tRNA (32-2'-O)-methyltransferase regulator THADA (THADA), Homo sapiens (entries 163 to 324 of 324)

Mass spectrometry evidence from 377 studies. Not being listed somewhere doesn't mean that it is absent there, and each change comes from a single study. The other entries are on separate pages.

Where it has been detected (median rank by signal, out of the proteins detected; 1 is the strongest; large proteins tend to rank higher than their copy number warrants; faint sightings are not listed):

H9 embryonic stem cells; no. 3200 of 4600 (1 study)
Flp-In 293 cells; no. 4100 of 7700 (1 study)
A549-ACE2 cells (Homo sapiens with Severe acute respiratory syndrome-related coronavirus); no. 3600 of 5700 (1 study)
pericytes; no. 3800 of 6500 (1 study)
MCF10A cells; no. 4100 of 7300 (4 studies, 1100 to 4700)
HepG2 cells; no. 4300 of 7800 (11 studies, middle half 3700 to 5100)
Ramos cells; no. 3900 of 6700 (2 studies, 3500 to 4400)
pericytes (Homo sapiens with Human immunodeficiency virus 1 with Severe acute respiratory syndrome coronavirus 2); no. 3900 of 6500 (1 study)
H460 cells; no. 3900 of 6500 (1 study)
Ewing sarcoma cells; no. 4200 of 7300 (1 study)
A2780 cells; no. 4200 of 7600 (2 studies, 4200 to 4300)
cancer-associated fibroblasts; no. 4000 of 6700 (2 studies, 3100 to 4900)
LPS141 cells; no. 4000 of 6600 (1 study)
SK-MEL-2 cells; no. 4000 of 6600 (1 study)
MAST109 cells; no. 4600 of 8700 (1 study)
H1299 cells; no. 4300 of 7500 (2 studies, 3500 to 5100)
HUVEC; no. 4300 of 7500 (4 studies, 4000 to 5700)
UM-UC-3 cells; no. 3600 of 5200 (1 study)
SW480 cells; no. 4400 of 7900 (5 studies, 3900 to 4700)
kidney; no. 4000 of 6400 (1 study)
Hep3B2.1-7 cells; no. 4100 of 6600 (1 study)
MelJuSo cells; no. 4100 of 6700 (1 study)
iPSC-derived microglia; no. 4100 of 6700 (2 studies, 3400 to 4800)
pericytes (Homo sapiens with Severe acute respiratory syndrome coronavirus 2); no. 4000 of 6500 (1 study)
HEK293 Flp-In cells; no. 4600 of 8400 (1 study)
KYSE-270 cells; no. 4600 of 8300 (1 study)
A549-ACE2 cells; no. 3900 of 6000 (2 studies, 3500 to 4400)
A549-ACE2 cells (Homo sapiens with Severe acute respiratory syndrome coronavirus 2); no. 3900 of 6000 (2 studies, 3600 to 4300)
Mast97 cells; no. 4800 of 8700 (1 study)
Merkel cell carcinoma xenograft tumor (Homo sapiens with Mus musculus); no. 5300 of 11000 (1 study)
Hs 578T cells; no. 3800 of 5500 (1 study)
SIG-M5 cells; no. 4000 of 5800 (1 study)
iPSC-derived astrocytes; no. 4300 of 6900 (2 studies, 4200 to 4400)
cultured cancer cells; no. 4700 of 8300 (1 study)
MV4-11 cells; no. 4400 of 7000 (4 studies, 3700 to 4700)
SK-N-BE(2) cells (Homo sapiens with Human alphaherpesvirus 3); no. 3900 of 5600 (1 study)
BLM cells; no. 4600 of 7700 (1 study)
A431 cells; no. 4700 of 7900 (1 study)
iPSC-derived myoblasts; no. 4000 of 5700 (1 study)
OCI-AML5 cells; no. 4000 of 5900 (1 study)
U-87 MG cells; no. 4700 of 7900 (2 studies, 3600 to 5800)
SK-MEL-147 cells; no. 4700 of 8000 (1 study)
OCI-AML3 cells; no. 4100 of 6000 (1 study)
DAOY cells; no. 4500 of 7000 (1 study)
SEM cells; no. 4800 of 8100 (1 study)
293T cells; no. 4700 of 7600 (1 study)
H441 cells; no. 4700 of 7600 (1 study)
293T cells (Homo sapiens with Severe acute respiratory syndrome coronavirus 2); no. 4700 of 7600 (1 study)
LP-1 cells; no. 4900 of 8100 (1 study)
IMR-90 cells; no. 4700 of 7500 (1 study)
NCI-H2030 cells; no. 4900 of 7900 (1 study)
Calu-3 cells (Homo sapiens with Severe acute respiratory syndrome coronavirus 2); no. 4700 of 7400 (3 studies, 2000 to 4900)
SW620 cells; no. 4700 of 7300 (2 studies)
Huh7 cells (Homo sapiens with MERS coronavirus); no. 4600 of 6900 (1 study)
GSC456 glioblastoma stem cells; no. 4600 of 7000 (1 study)
Huh7 cells (Homo sapiens with Severe acute respiratory syndrome coronavirus 2); no. 4800 of 7600 (1 study)
GP2d cells; no. 4500 of 6700 (1 study)
OPM-2 cells; no. 5000 of 8100 (1 study)
valve interstitial cells; no. 4900 of 7600 (1 study)
iPSC-derived endothelial cells; no. 4600 of 6700 (1 study)
Ishikawa cells; no. 4700 of 6800 (1 study)
lung; no. 5600 of 9800 (2 studies, 5500 to 5700)
brain endothelial cells; no. 5300 of 8500 (1 study)
CD34+ hematopoietic stem/progenitor cells; no. 4800 of 7000 (1 study)
fibroblasts (Homo sapiens with Murine respirovirus); no. 4900 of 7300 (1 study)
mammary xenograft tumor (Homo sapiens with Mus musculus); no. 5200 of 8300 (1 study)
fibroblasts; no. 4900 of 7300 (1 study)
pancreatic tumor; no. 5200 of 8200 (2 studies, 4500 to 5900)
white matter; no. 4800 of 6900 (1 study)
VCaP cells; no. 4900 of 7100 (1 study)
endothelial colony forming cells; no. 5400 of 8300 (1 study)
Caco-2 cells (Homo sapiens with Severe acute respiratory syndrome coronavirus 2); no. 5100 of 7400 (1 study)
T-ALL cells; no. 5100 of 7500 (1 study)
kidney endothelial cells; no. 5500 of 8500 (1 study)
MEG-01 cells; no. 5100 of 7400 (1 study)
aortic endothelial cells; no. 5500 of 8600 (1 study)
iPSC-derived cardiomyocytes; no. 6300 of 11000 (1 study)
NCI-H1975 cells; no. 5300 of 7900 (1 study)
lung endothelial cells; no. 5600 of 8500 (1 study)
prostate cancer cells; no. 6000 of 9600 (1 study)
liver endothelial cells; no. 5700 of 8400 (1 study)
blood outgrowth endothelial cells; no. 5700 of 8300 (1 study)
head and neck squamous cell carcinoma tumor; no. 6300 of 9200 (1 study)

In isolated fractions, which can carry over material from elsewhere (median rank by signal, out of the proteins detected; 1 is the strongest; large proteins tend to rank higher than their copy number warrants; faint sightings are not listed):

SHEP21N cells, membranes; no. 290 of 3200 (1 study)
naive pluripotent stem cells, chromatin; no. 790 of 5600 (1 study)

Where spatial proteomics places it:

cytosol; U2OS cells, NCI-H727 cells, Flp-In 293 cells, HEK293 cells, SGBS preadipocytes, CFBE41o- cells, A549 cells

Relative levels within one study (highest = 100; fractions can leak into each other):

COR-L24 cells 100, KYSE-270 cells 46, TT cells 25, SU.86.86 cells 19
MIA PaCa-2 cells 100, PANC-1 cells 93, Panc 10.05 cells 53, HPAC cells 45, down to AsPC-1 cells 10

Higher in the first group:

doxycycline-induced EWSR1-FLI1 knockdown vs untreated — human A673 Ewing sarcoma cells with doxycycline-inducible EWSR1-FLI1 shRNA — 1.6-fold (n=3)
EBV infection (2 days) vs uninfected — primary B cells isolated from human peripheral blood and cultured — 2.2-fold (n=3)
EBV infection (4 days) vs uninfected — primary B cells isolated from human peripheral blood and cultured — 2.1-fold (n=3)
EBV infection (7 days) vs uninfected — primary B cells isolated from human peripheral blood and cultured — 1.9-fold (n=3)
EBV infection (14 days) vs uninfected — primary B cells isolated from human peripheral blood and cultured — 1.6-fold (n=3)
EBV infection (28 days) vs uninfected — primary B cells isolated from human peripheral blood and cultured — 1.5-fold (n=3)
SARS-CoV-2 infection (24 h) vs mock — human Calu-3 cells — 1.6-fold (n=3)
chronic BRAF-inhibitor resistant vs parental, both DMSO-treated — human K029A melanoma cells — 1.7-fold (n=3)
FGF4 (24 h) vs control — human MCF-7 breast cancer cells — quantified only in FGF4 24 h (n=3)

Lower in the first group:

22Rv1 prostate cancer cells vs benign RWPE-1 cells, both in MEM — human 22Rv1 prostate cancer cells vs human RWPE-1 benign prostate epithelial cells — 1.6-fold (n=3)
osteogenic induction for 14 days vs growth medium (day 0), mock control cells — human ASC/TERT1 adipose-derived mesenchymal stem cells carrying an empty vector — 1.5-fold (n=3)
tazemetostat vs DMSO, wild-type HIV-1 infection — human CD4+ T cells infected in vitro with wild-type HIV-1 — 1.6-fold (n=6)
cortical organoids (IDMA medium) vs undifferentiated iPSCs — 10-week cortical organoids differentiated from human induced pluripotent stem cells vs human induced pluripotent stem cells (UCLiOO017-A-1 line) — quantified only in iPSC (n=3)
gefitinib-resistant HCC827/GR vs parental HCC827 — human HCC827 lung adenocarcinoma cells — 1.8-fold (n=3)
hypoxia (1% O2, 1 week) vs normoxia (21% O2) — human HEK293 wild-type cells — 1.5-fold (n=3)
chronic heat stress 39 °C for 1 day vs 37 °C, Hsp90α knockout — human HEK293T cells — 1.6-fold (n=3)
chronic heat stress 39 °C for 4 days vs 37 °C, Hsp90α knockout — human HEK293T cells — 1.6-fold (n=3)
narciclasine (24 h) vs DMSO — human HMC3 microglial cells — 2.8-fold (n=3)
Torin2 (24 h) vs DMSO — human HMC3 microglial cells — 2.4-fold (n=3)
DMAG-17 (3 days) vs untreated — proliferative early-passage human IMR90 lung fibroblasts — 2.1-fold (n=3)
Ngn2-induced neurons (18 days) vs hiPSCs — human hiPSC-derived Ngn2-induced neurons vs human hiPSCs — 4.4-fold (n=2)
day 1 vs day 0 of neuronal differentiation — H9 human embryonic stem cells differentiating into induced neurons by NGN2 induction — 1.3-fold (n=2)
day 2 vs day 0 of neuronal differentiation — H9 human embryonic stem cells differentiating into induced neurons by NGN2 induction — 1.5-fold (n=2)
day 4 vs day 0 of neuronal differentiation — H9 human embryonic stem cells differentiating into induced neurons by NGN2 induction — 1.5-fold (n=2)
day 6 vs day 0 of neuronal differentiation — H9 human embryonic stem cells differentiating into induced neurons by NGN2 induction — 1.7-fold (n=2); this study has 3 more such comparisons
day 7 of neuronal induction vs undifferentiated iPSCs — human iPSC-derived cells carrying doxycycline-inducible NGN2, cultured feeder-free — 2.1-fold (n=3)
day 14 of neuronal induction vs undifferentiated iPSCs — human iPSC-derived cells carrying doxycycline-inducible NGN2, cultured feeder-free — 1.9-fold (n=3)
day 17 of differentiation vs day 0 — human induced pluripotent stem cells differentiated into keratinocytes in culture — 1.6-fold (n=5)
day 3 of neuronal differentiation vs undifferentiated iPSCs — human KOLF2.1J iPSCs differentiated into neurons in culture — 1.7-fold (n=5)
day 10 of neuronal differentiation vs undifferentiated iPSCs — human KOLF2.1J iPSCs differentiated into neurons in culture — 2.1-fold (n=5)
day 3 vs day 0 of doxycycline-induced NGN3 differentiation — human NGN3-inducible iPSC-derived neurons (NGN3m line) differentiated in culture — 1.6-fold (n=3)
day 4 of differentiation vs day 0 iPSCs — human Ff-I01 iPSCs differentiated into hepatocyte-like cells in 2D culture — 1.4-fold (n=2)
day 7 of differentiation vs day 0 iPSCs — human Ff-I01 iPSCs differentiated into hepatocyte-like cells in 2D culture — 3.1-fold (n=3)
day 9 of differentiation vs day 0 iPSCs — human Ff-I01 iPSCs differentiated into hepatocyte-like cells in 2D culture — 3.2-fold (n=3)
day 11 of differentiation vs day 0 iPSCs — human Ff-I01 iPSCs differentiated into hepatocyte-like cells in 2D culture — 3.8-fold (n=3); this study has 3 more such comparisons
basal-out suspension culture vs Matrigel culture, both in differentiation medium for 6 days — human jejunal enteroids derived from adult stem cells — 3.1-fold (n=4)
PMA vs untreated, in SNORD98-inactivated cells — human K562 cells with SNORD98 gene inactivated — 2-fold (n=4)
PMA vs untreated, in SNORD91A-inactivated cells — human K562 cells with SNORD91A gene inactivated — 2.6-fold (n=4)
day 15 of differentiation vs day 0, wild type — human LUHMES cells differentiated towards neurons in culture — 2.8-fold (n=3)
tamoxifen-resistant (TAMR) vs parental, both serum-starved and unstimulated — human MCF7 breast cancer cells — 1.6-fold (n=3)
E14 (1 µM, 18 h) vs DMSO — human MM.1S multiple myeloma cells — 1.5-fold (n=4)
100 nM crenolanib vs DMSO control — extracellular vesicles secreted by human MOLM-14 acute myeloid leukemia cells — 1.4-fold (n=3)
10 nM crenolanib plus 50 nM HPI-1 vs DMSO control — extracellular vesicles secreted by human MOLM-14 acute myeloid leukemia cells — 1.4-fold (n=3)
ALKAL2 with lorlatinib vs ALKAL2 alone, 24 h — human NB1 neuroblastoma cells — 1.3-fold (n=2)
RMC-7977 (168 h) vs DMSO — human PANC-1 pancreatic cancer cells — 1.7-fold (n=3)
5 uM brequinar (24 h) vs DMSO — human PaTu-8902 pancreatic cancer cells — 1.5-fold (n=3)
500 nM brequinar (7 days) vs DMSO — human PaTu-8902 pancreatic cancer cells — 1.6-fold (n=3)
5 uM brequinar (7 days) vs DMSO — human PaTu-8902 pancreatic cancer cells — 1.6-fold (n=3)
5 uM brequinar (24 h) vs DMSO — human PaTu-8988T pancreatic cancer cells — 1.5-fold (n=3)
day 3 vs day 0 of neuronal induction, 2D culture — human ReNcell neural stem cells differentiated into neurons — 1.6-fold (n=2)
day 8 vs day 0 of neuronal induction, 2D culture — human ReNcell neural stem cells differentiated into neurons — 1.8-fold (n=2)
day 18 vs day 0 of neuronal induction, 2D culture — human ReNcell neural stem cells differentiated into neurons — 1.4-fold (n=2)
CTCF degradation by IAA (48 h) vs untreated — human SEM B-cell acute lymphoblastic leukemia cells carrying an auxin-inducible degron on CTCF — 1.4-fold (n=3)
reconditioning with whole blood vs decellularized — tissue-engineered human veins — 1.5-fold (n=15)

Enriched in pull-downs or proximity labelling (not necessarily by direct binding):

wild-type Sec61b pull-down vs control pull-down — Sec61b pull-downs from human HEK293 cells — quantified only in Sec61b WT (n=2)
wild-type Sec61b pull-down with ER stress-inducing drug vs control pull-down — Sec61b pull-downs from human HEK293 cells — quantified only in Sec61b WT + drug (n=2)
APEX2-ULK1 vs APEX2 alone, both with non-targeting siRNA — APEX2 proximity-labelling streptavidin pull-downs from human HEK293 Flp-In T-REx cells — 4.3-fold (n=3)
E273T envelope pull-down vs control pull-down — anti-FLAG pull-downs from human Huh7 cells expressing FLAG-tagged dengue virus envelope protein — 8.3-fold (n=3)
EV RNA-tagged pull-down vs control, 3 h co-incubation — RNA-binding protein pull-downs from human Jurkat T cells co-incubated with EVs from RBE cells — quantified only in EV RNA 3 h (n=3)
EV RNA-tagged pull-down vs control, 5 h co-incubation — RNA-binding protein pull-downs from human Jurkat T cells co-incubated with EVs from RBE cells — quantified only in EV RNA 5 h (n=3)
Flag-UBL3 pull-down vs Flag empty vector — anti-FLAG pull-downs from human MDA-MB-231 cells — quantified only in Flag-UBL3 (n=3)
Flag-UBL3 pull-down vs Flag-UBL3 C113/114A mutant pull-down — anti-FLAG pull-downs from human MDA-MB-231 cells — quantified only in Flag-UBL3 (n=3)
StcE E447D pull-down vs unenriched lysate — StcE E447D mucin pull-downs from human SK-BR-3 breast cancer cell lysate vs human SK-BR-3 breast cancer cell lysate — 13-fold (n=3)
GFP-FAM134B pull-down vs GFP alone — anti-GFP pull-downs from human U2OS cells — quantified only in FAM134B DMSO (n=3)
APEX2-ULK1 wild type vs APEX2 alone, both tethered to mitochondria — APEX2 proximity-labelling streptavidin pull-downs from human U2OS Flp-In T-REx cells expressing mitochondria-anchored FRB-FIS1 — 3.9-fold (n=3)

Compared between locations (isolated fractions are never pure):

nucleus vs cytosol, resting cells — Homo sapiens CD4+ T cells — 3.1-fold lower (n=3)
membrane/organelle fraction vs cytosol, resting cells — Homo sapiens CD4+ T cells — 2.5-fold lower (n=3)
nuclear fraction vs cytoplasmic fraction — Homo sapiens HEK293F cells — quantified only in cytoplasm input (n=4)
microsomes vs cell lysate — human HEK293T cells expressing cleavable epitope-tagged REEP5 — 1.4-fold lower (n=3)
HT-29 cells vs iPSCs — Homo sapiens — 1.5-fold lower (n=3)
RKO cells vs iPSCs — Homo sapiens — 1.5-fold lower (n=3)

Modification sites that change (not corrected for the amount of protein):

S1015 phosphorylation (Q6YHU6): HBSS starvation (1 h) vs fed DMEM — human A549 cells — 2.8-fold higher (n=6)
S1015 phosphorylation (Q6YHU6): brigatinib (2.5 µM, 24 h) vs untreated — human OVCAR-8 ovarian cancer cells — 1.7-fold lower (n=3)
S560 phosphorylation (Q6YHU6): 10 µM ALGERNON (72 h) vs untreated — human U251 glioblastoma cells — 2-fold higher (n=4)